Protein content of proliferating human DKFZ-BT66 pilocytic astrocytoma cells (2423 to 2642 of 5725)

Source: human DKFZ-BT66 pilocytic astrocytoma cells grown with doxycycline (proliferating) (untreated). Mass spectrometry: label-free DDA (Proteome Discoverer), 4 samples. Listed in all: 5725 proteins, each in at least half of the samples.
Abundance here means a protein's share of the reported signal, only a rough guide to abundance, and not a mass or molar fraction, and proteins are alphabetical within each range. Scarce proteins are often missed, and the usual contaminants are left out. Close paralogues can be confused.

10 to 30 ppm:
AASDHPPT
ACOT8
ACTR10
ADD2
ADPRS
AIFM2
AK4
AKAP8L
APOL2
APOOL
AQR
ARFGAP1
ARFGAP3
ARFGEF1
ARL2
ARL6IP1
ARMCX3
ARPP19
ASAH1
ATP2C1
ATP6AP2
ATP6V1C1
BCAP29
BCKDHA
BDH2
BST1
BYSL
C8orf82
CAMK1D
CBFB
CBR3
CD55
CD70
CDK4
CDKN2AIP
CHLSN
CNPY3
COA6
COIL
COPS7A
COX20
CPQ
CPSF3
CSNK2A2
CTHRC1
CTR9
CUL3
DENND2A
DHCR7
DHX38
DIP2B
DLG1
DNAJA3
DNM1
DPP9
DPYD
DTNA
DYNC2H1
EDEM3
EGFR
EIF2B1
EIF2B2
EIF2B3
EIF2B5
EPM2AIP1
EXOC5
EXOSC1
EXOSC8
FAM120C
FANCI
FBXO22
FRYL
FXN
GADD45GIP1
GAR1
GCDH
GEMIN4
GLYR1
GNA13
GNG5
GTF2A1
H2AC20
HBS1L
HEATR1
HELZ2
HTRA2
IFI35
IFT27
ILKAP
INTS3
ISOC1
JPT1
JPT2
KDM2A
KYAT3
L3HYPDH
LEMD2
LPXN
LUC7L3
MAP2K2
MAP3K20
MARCHF5
MMP2
MMS19
MPZL1
MRPL1
MRPL18
MRPL45
MRPL48
MRPL9
MT-ATP6
MUC16
MYCBP
NAA50
NACC1
NADK2
NCAM1
NCAPD2
NCOA5
NCS1
NDRG1
NDUFA7
NDUFAF4
NDUFB5
NDUFB8
NECAP2
NELFB
NHERF2
NIF3L1
NKRF
NOL6
NOL9
NQO2
NRBP1
OGFR
OPTN
PAXX
PBDC1
PCCB
PDHX
PHF5A
PIP4P2
PMVK
POGLUT1
POLR2H
PPIG
PPIL1
PPM1A
PPM1F
PPP4R2
PQBP1
PREB
PRKCA
PTCD3
PUM1
PUS7
RAB1A
RACGAP1
RALA
RBM12B
RBX1
RIC8A
RIN1
RING1
RPS27L
RSF1
SAP18
SAP30BP
SCAF8
SEC24B
SERPINB8
SERPINB9
SF3B6
SGPL1
SIAE
SLC12A2
SLC2A1
SLC38A10
SMARCE1
SMPD4
SNRPB2
SPEN
SRPK1
STEAP3
TBCD
TCIRG1
TERT
TES
TGFB1I1
TIMM8A
TIMP3
TIPRL
TK1
TMEM14C
TMTC3
TP53I3
TPM1
TREX1
TRIM32
TRRAP
TSR1
TXN2
UBE2A
UBR5
UBXN6
UQCR10
USP8
UTP15
VTA1
WBP11
WDR77
WNT5A
WTAP
XRN1
YIF1B
YIPF5
ZC3H13
ZC3HC1
ZDHHC5
ZNF318